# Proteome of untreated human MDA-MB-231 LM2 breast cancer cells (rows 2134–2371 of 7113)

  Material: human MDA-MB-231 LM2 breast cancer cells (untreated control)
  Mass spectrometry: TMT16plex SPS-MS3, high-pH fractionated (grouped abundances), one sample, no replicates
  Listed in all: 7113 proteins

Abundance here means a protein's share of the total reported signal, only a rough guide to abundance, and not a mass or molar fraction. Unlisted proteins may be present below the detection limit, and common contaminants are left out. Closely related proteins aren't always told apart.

| gene name | description | amount (%) |
| --- | --- | --- |
| GGCT | Chromosome 7 open reading frame 24 | 0.014 |
| SRPRB | Signal recognition particle receptor subunit beta | 0.014 |
| Q7Z4W8 | Heparin-binding protein HBp15 | 0.014 |
| RANBP3 | Ran-binding protein 3 | 0.014 |
| MED14 | Mediator of RNA polymerase II transcription subunit 14 | 0.014 |
| KPNA4 | Importin subunit alpha-3 | 0.014 |
| A0A384N6A4 | Epididymis secretory sperm binding protein | 0.014 |
| CPOX | Oxygen-dependent coproporphyrinogen-III oxidase, mitochondrial | 0.014 |
| SRSF9 | Serine/arginine-rich splicing factor 9 | 0.014 |
| PLAU | Urokinase-type plasminogen activator | 0.014 |
| DAZAP1 | DAZ associated protein 1 isoform 1 | 0.014 |
| PDLIM5 | PDZ and LIM domain protein 5 | 0.014 |
| GTF2H4 | General transcription factor IIH subunit 4 | 0.014 |
| NUDT15 | Nucleotide triphosphate diphosphatase NUDT15 | 0.014 |
| PRPSAP1 | Phosphoribosyl pyrophosphate synthetase-associated protein 1, isoform CRA_a | 0.014 |
| PRKCI | Protein kinase C iota type | 0.014 |
| RAB5C | RAB5C, member RAS oncogene family, isoform CRA_a | 0.014 |
| PSD3 | PH and SEC7 domain-containing protein 3 | 0.014 |
| ABHD10 | Palmitoyl-protein thioesterase ABHD10, mitochondrial | 0.014 |
| CHD3 | Chromodomain-helicase-DNA-binding protein 3 | 0.014 |
| ODR4 | Protein odr-4 homolog | 0.014 |
| UIMC1 | Receptor associated protein 80, isoform CRA_c | 0.014 |
| SNRPB | Small nuclear ribonucleoprotein-associated proteins B and B' | 0.014 |
| CTNNB1 | cDNA FLJ59565, highly similar to Beta-catenin | 0.014 |
| KPNA3 | Importin subunit alpha-4 | 0.014 |
| NFKB2 | Nuclear factor NF-kappa-B p100 subunit | 0.014 |
| hCG_23833 | HCG23833, isoform CRA_b | 0.014 |
| USP16 | Ubiquitin carboxyl-terminal hydrolase 16 | 0.014 |
| ITSN2 | Intersectin 2 | 0.013 |
| AURKA | Aurora kinase A | 0.013 |
| ACSS3 | Acyl-CoA synthetase short-chain family member 3, mitochondrial | 0.013 |
| TRIM56 | E3 ubiquitin-protein ligase TRIM56 | 0.013 |
| OTUD7B | OTU domain-containing protein 7B | 0.013 |
| SCCPDH | Saccharopine dehydrogenase-like oxidoreductase | 0.013 |
| SEC24A | Protein transport protein Sec24A | 0.013 |
| SHOC2 | Leucine-rich repeat protein SHOC-2 | 0.013 |
| PPP6C | Serine/threonine-protein phosphatase 6 catalytic subunit | 0.013 |
| GSTT2B |  | 0.013 |
| CARM1 | Histone-arginine methyltransferase CARM1 | 0.013 |
| GOLGA1 | Golgi autoantigen, golgin subfamily a, 1, isoform CRA_a | 0.013 |
| ITSN1 | ITSN1 protein | 0.013 |
| COPS5 | COP9 constitutive photomorphogenic homolog subunit 5 (Arabidopsis), isoform CRA_a | 0.013 |
| LDLR | Low-density lipoprotein receptor | 0.013 |
| GCLC | Glutamate--cysteine ligase catalytic subunit | 0.013 |
| RBM22 | Pre-mRNA-splicing factor RBM22 | 0.013 |
| MTMR14 | Phosphatidylinositol-3,5-bisphosphate 3-phosphatase MTMR14 | 0.013 |
| AGFG1 | ArfGAP with FG repeats 1 isoform 2 | 0.013 |
| CTBP2 | C-terminal-binding protein 2 | 0.013 |
| MED24 | Mediator of RNA polymerase II transcription subunit 24 | 0.013 |
| QRICH1 | Glutamine-rich 1 | 0.013 |
| FABP5 | Fatty acid-binding protein 5 | 0.013 |
| PSMD10 | 26S proteasome non-ATPase regulatory subunit 10 | 0.013 |
| NOM1 | Nucleolar MIF4G domain-containing protein 1 | 0.013 |
| A0A0C4DFX4 | Snf2 related CREBBP activator protein | 0.013 |
| ALDOC | Fructose-bisphosphate aldolase C | 0.013 |
| TONSL | Tonsoku-like protein | 0.013 |
| PELO | Protein pelota homolog | 0.013 |
| APOBEC3B | DNA dC->dU-editing enzyme APOBEC-3B | 0.013 |
| COPS6 | COP9 signalosome complex subunit 6 | 0.013 |
| CWC22 | Pre-mRNA-splicing factor CWC22 homolog | 0.013 |
| IMP4 | U3 small nucleolar ribonucleoprotein protein IMP4 | 0.013 |
| EIF2B1 | Translation initiation factor eIF2B subunit alpha | 0.013 |
| FOXK2 | Forkhead box protein K2 | 0.013 |
| HPCAL1 | HPCAL1 protein | 0.013 |
| FBXO21 | F-box protein 21, isoform CRA_c | 0.013 |
| DVL2 | Segment polarity protein dishevelled homolog DVL-2 | 0.013 |
| ZC3HAV1L | Zinc finger CCCH-type antiviral protein 1-like | 0.013 |
| DENR | Density-regulated protein | 0.013 |
| DCK | Deoxycytidine kinase | 0.013 |
| ACADVL | Acyl-Coenzyme A dehydrogenase, very long chain, isoform CRA_e | 0.013 |
| HELZ2 | 3'-5' exoribonuclease HELZ2 | 0.013 |
| LRPAP1 | Alpha-2-macroglobulin receptor-associated protein | 0.013 |
| SRRM1 | Serine/arginine repetitive matrix 1 isoform 2 | 0.013 |
| TPM1 | Tropomyosin 1 (Alpha), isoform CRA_m | 0.013 |
| TTC38 | Tetratricopeptide repeat protein 38 | 0.013 |
| FHL2 | Four and a half LIM domains protein 2 | 0.013 |
| SCARB1 | SCARB1 protein | 0.013 |
| TBL1XR1 | F-box-like/WD repeat-containing protein TBL1XR1 | 0.013 |
| CTTNBP2NL | CTTNBP2 N-terminal-like protein | 0.013 |
| DDX56 | Probable ATP-dependent RNA helicase DDX56 | 0.013 |
| DNAJC9 | DnaJ homolog subfamily C member 9 | 0.013 |
| KIF2C | Kinesin-like protein | 0.013 |
| SLC12A4 | Solute carrier family 12 member 4 | 0.013 |
| CYP51A1 | Lanosterol 14-alpha demethylase | 0.013 |
| ATP5PO | ATP synthase peripheral stalk subunit OSCP, mitochondrial | 0.013 |
| VPS18 | Vacuolar protein sorting protein 18, isoform CRA_d | 0.013 |
| EED | Polycomb protein EED | 0.013 |
| GPATCH4 | G patch domain-containing protein 4 | 0.013 |
| UBASH3B | Ubiquitin-associated and SH3 domain-containing protein B | 0.013 |
| MTRR | Methionine synthase reductase | 0.013 |
| NCAPH2 | Condensin-2 complex subunit H2 | 0.013 |
| ZBTB33 | Transcriptional regulator Kaiso | 0.013 |
| TUT7 | Terminal uridylyltransferase 7 | 0.013 |
| TTC27 |  | 0.013 |
| EIF6 | Eukaryotic translation initiation factor 6 | 0.013 |
| REEP5 | Receptor expression-enhancing protein | 0.013 |
| VPS52 | Vacuolar protein sorting 52 (Yeast) | 0.013 |
| RHEB | Ras homolog enriched in brain | 0.013 |
| MOV10 | Helicase MOV-10 | 0.013 |
| NEXN | Nexilin | 0.013 |
| TM9SF3 | Transmembrane 9 superfamily member | 0.013 |
| CRYZ | Quinone oxidoreductase | 0.013 |
| MAP1S | cDNA FLJ77630, highly similar to Homo sapiens BPY2 interacting protein 1, mRNA | 0.013 |
| EPHX1 | Epoxide hydrolase | 0.013 |
| SYNE1 | Nesprin-1 | 0.013 |
| ZNF318 | Zinc finger protein 318 | 0.013 |
| CHD2 | Chromodomain-helicase-DNA-binding protein 2 | 0.013 |
| SUN1 | Unc-84 homolog A (C. elegans) | 0.013 |
| AKR1A1 | Aldo-keto reductase family 1 member A1 | 0.013 |
| TRMT2A | tRNA (uracil-5-)-methyltransferase homolog A | 0.013 |
| LRSAM1 | Leucine rich repeat and sterile alpha motif containing 1, isoform CRA_a | 0.013 |
| ZNF259 | cDNA FLJ60173, highly similar to Zinc-finger protein ZPR1 | 0.013 |
| COX4I1 | Cytochrome c oxidase subunit 4 isoform 1, mitochondrial | 0.013 |
| PLD3 | Phospholipase D family, member 3, isoform CRA_b | 0.013 |
| THOC7 | THO complex subunit 7 | 0.013 |
| IKBKG | NF-kappa-B essential modulator | 0.013 |
| AAAS | Aladin | 0.013 |
| ARK2N | Protein ARK2N | 0.013 |
| PCNP | PEST proteolytic signal-containing nuclear protein | 0.013 |
| PLBD2 | Putative phospholipase B-like 2 | 0.013 |
| NFIC | Nuclear factor 1 | 0.013 |
| COG4 | Component of oligomeric golgi complex 4, isoform CRA_d | 0.013 |
| SMYD3 | Histone-lysine N-methyltransferase SMYD3 | 0.013 |
| GSDMD | Gasdermin-D | 0.013 |
| NT5C2 | Cytosolic purine 5'-nucleotidase | 0.013 |
| FKBP9 | Peptidyl-prolyl cis-trans isomerase FKBP9 | 0.013 |
| CGGBP1 | CGG triplet repeat-binding protein 1 | 0.013 |
| TACC3 | Transforming acidic coiled-coil-containing protein 3 | 0.013 |
| TXNDC17 | Testicular tissue protein Li 214 | 0.013 |
| PTPRG | Receptor-type tyrosine-protein phosphatase gamma | 0.013 |
| TP53BP2 | Apoptosis-stimulating of p53 protein 2 | 0.013 |
| RBM15B | Putative RNA-binding protein 15B | 0.013 |
| ABHD6 | Monoacylglycerol lipase ABHD6 | 0.013 |
| CHM | Rab proteins geranylgeranyltransferase component A 1 | 0.013 |
| RPL17 | 60S ribosomal protein L17 | 0.013 |
| GLE1 | mRNA export factor GLE1 | 0.013 |
| MTX2 | Metaxin-2 | 0.013 |
| SLC12A2 | Bumetanide-sensitive Na-K-Cl cotransporter | 0.013 |
| SEC14L1 | SEC14L1 protein | 0.013 |
| PMVK | PMVK protein | 0.013 |
| MMTAG2 | Multiple myeloma tumor-associated protein 2 | 0.013 |
| TOR1A | Torsin family 1, member A (Torsin A), isoform CRA_a | 0.013 |
| WRNIP1 | ATPase WRNIP1 | 0.013 |
| PPP6R1 | Serine/threonine-protein phosphatase 6 regulatory subunit 1 | 0.013 |
| H2AC20 | Histone H2A type 2-C | 0.013 |
| CTGF | Connective tissue growth factor | 0.013 |
| INTS1 | Integrator complex subunit 1 | 0.013 |
| GNA13 | Guanine nucleotide binding protein (G protein), alpha 13, isoform CRA_a | 0.013 |
| A0A384P5K2 | Epididymis secretory sperm binding protein | 0.013 |
| PRC1 | Protein regulator of cytokinesis 1, isoform CRA_e | 0.013 |
| STIM1 | STIM1 | 0.013 |
| WDR45B | WD repeat domain phosphoinositide-interacting protein 3 | 0.013 |
| RBM5 | RNA binding motif protein 5, isoform CRA_a | 0.013 |
| USP13 | Ubiquitin carboxyl-terminal hydrolase 13 | 0.013 |
| MAP7D3 | MAP7 domain-containing protein 3 | 0.013 |
| TEX10 | Testis-expressed protein 10 | 0.013 |
| BUB3 | Mitotic checkpoint protein BUB3 | 0.013 |
| ITPR2 | Inositol 1,4,5-trisphosphate-gated calcium channel ITPR2 | 0.013 |
| AKAP8 | A-kinase anchor protein 8 | 0.013 |
| CAVIN3 | Caveolae-associated protein 3 | 0.013 |
| FMNL2 | Formin-like protein 2 | 0.013 |
| POLR1G | DNA-directed RNA polymerase I subunit RPA34 | 0.013 |
| H0YHG0 | DnaJ homolog subfamily C member 14 | 0.013 |
| PCID2 | PCI domain-containing protein 2 | 0.013 |
| PITPNB | Phosphatidylinositol transfer protein beta isoform | 0.013 |
| RPS21 | Small ribosomal subunit protein eS21 | 0.013 |
| ENY2 | Transcription and mRNA export factor ENY2 | 0.012 |
| NCOA4 | cDNA, FLJ92637, highly similar to Homo sapiens nuclear receptor coactivator 4 (NCOA4), mRNA | 0.012 |
| EBNA1BP2 | Probable rRNA-processing protein EBP2 | 0.012 |
| A0A3B3ISV5 | Leucine-rich repeat-containing protein 57 | 0.012 |
| CRNKL1 | Uncharacterized protein DKFZp762M013 | 0.012 |
| ARMT1 | Damage-control phosphatase ARMT1 | 0.012 |
| GLS | Glutaminase kidney isoform, mitochondrial | 0.012 |
| ATP1B3 | Sodium/potassium-transporting ATPase subunit beta-3 | 0.012 |
| FHIP2A | FHF complex subunit HOOK interacting protein 2A | 0.012 |
| UCK2 | Uridine-cytidine kinase 2 | 0.012 |
| QKI | KH domain-containing RNA-binding protein QKI | 0.012 |
| RNF113A | E3 ubiquitin-protein ligase RNF113A | 0.012 |
| WDFY1 | WD repeat and FYVE domain containing 1, isoform CRA_a | 0.012 |
| ELP2 | Elongator complex protein 2 | 0.012 |
| SRGAP1 | SRGAP1 | 0.012 |
| GNAQ | Epididymis secretory sperm binding protein | 0.012 |
| ALDH16A1 | Aldehyde dehydrogenase family 16 member A1 | 0.012 |
| TLK2 | cDNA FLJ54483, highly similar to Serine/threonine-protein kinase tousled-like 2 | 0.012 |
| CNBP | CCHC-type zinc finger nucleic acid binding protein | 0.012 |
| NT5C3A | 5'-nucleotidase | 0.012 |
| RBM26 | RNA-binding protein 26 | 0.012 |
| UBE2L3 | Ubiquitin-conjugating enzyme E2L 3, isoform CRA_a | 0.012 |
| HM13 | Signal peptide peptidase | 0.012 |
| STOM | cDNA FLJ61192, highly similar to Erythrocyte band 7 integral membrane protein | 0.012 |
| CHID1 |  | 0.012 |
| LTN1 | E3 ubiquitin-protein ligase listerin | 0.012 |
| PIP4K2B | Phosphatidylinositol 5-phosphate 4-kinase type-2 beta | 0.012 |
| CMPK1 | UMP-CMP kinase | 0.012 |
| INTS6 | Integrator complex subunit 6 | 0.012 |
| ACOT9 | Acyl-coenzyme A thioesterase 9, mitochondrial | 0.012 |
| UBA5 | Ubiquitin-like modifier-activating enzyme 5 | 0.012 |
| IDH3A | Isocitrate dehydrogenase | 0.012 |
| RXRB | Retinoid X nuclear receptor beta | 0.012 |
| PFKFB3 | 6-phosphofructo-2-kinase/fructose-2,6-bisphosphatase 3 | 0.012 |
| PPM1F | Protein phosphatase 1F | 0.012 |
| KDM3A | Lysine-specific demethylase 3A | 0.012 |
| CASP7 | Caspase-7 | 0.012 |
| CALB2 | Testicular secretory protein Li 8 | 0.012 |
| ARPC5 | Actin-related protein 2/3 complex subunit 5 | 0.012 |
| TCF25 | Ribosome quality control complex subunit TCF25 | 0.012 |
| NELFCD | Negative elongation factor C/D | 0.012 |
| GPKOW | G-patch domain and KOW motifs-containing protein | 0.012 |
| DLAT | Dihydrolipoyllysine-residue acetyltransferase component of pyruvate dehydrogenase complex, mitochondrial | 0.012 |
| PCYT1A | Choline-phosphate cytidylyltransferase A | 0.012 |
| MYG1 | MYG1 exonuclease | 0.012 |
| NUP37 | Nucleoporin Nup37 | 0.012 |
| PPM1A | Protein phosphatase 1A (Formerly 2C), magnesium-dependent, alpha isoform, isoform CRA_a | 0.012 |
| CAV1 | Caveolin | 0.012 |
| STAT5B | Signal transducer and activator of transcription | 0.012 |
| CCND1 | CCND1 protein | 0.012 |
| CLIP2 | CAP-GLY domain containing linker protein 2 | 0.012 |
| SMAP | Small acidic protein | 0.012 |
| GIT2 | ARF GTPase-activating protein GIT2 | 0.012 |
| SLC7A1 | High affinity cationic amino acid transporter 1 | 0.012 |
| SEC14L2 | cDNA, FLJ95164, highly similar to Homo sapiens SEC14-like 2 (S. cerevisiae) (SEC14L2), mRNA | 0.012 |
| POLR1E | DNA-directed RNA polymerase I subunit RPA49 | 0.012 |
| UBE3B | Ubiquitin protein ligase E3B | 0.012 |
| TPMT | Thiopurine S-methyltransferase | 0.012 |
| MAN2B1 | Alpha-mannosidase | 0.012 |
| KMT2D | Histone-lysine N-methyltransferase 2D | 0.012 |
| SETD1A | Histone-lysine N-methyltransferase SETD1A | 0.012 |
| AKAP11 | A-kinase anchor protein 11 | 0.012 |
| HNRNPU | cDNA FLJ54020, highly similar to Heterogeneous nuclear ribonucleoprotein U | 0.012 |
| LRCH3 | DISP complex protein LRCH3 | 0.012 |
| POLR2H | DNA-directed RNA polymerases I, II, and III subunit RPABC3 | 0.012 |
| RPL27 | RPL27/NME2 fusion protein | 0.012 |
| PSMD9 | 26S proteasome non-ATPase regulatory subunit 9 | 0.012 |
| SAMD9 | Sterile alpha motif domain-containing protein 9 | 0.012 |
| CDK5 | Cyclin-dependent kinase 5 | 0.012 |
| DNTTIP1 | Deoxynucleotidyltransferase terminal-interacting protein 1 | 0.012 |
| PQBP1 | Polyglutamine binding protein 1 isoform 1 | 0.012 |
| NOC4L | Nucleolar complex protein 4 homolog | 0.012 |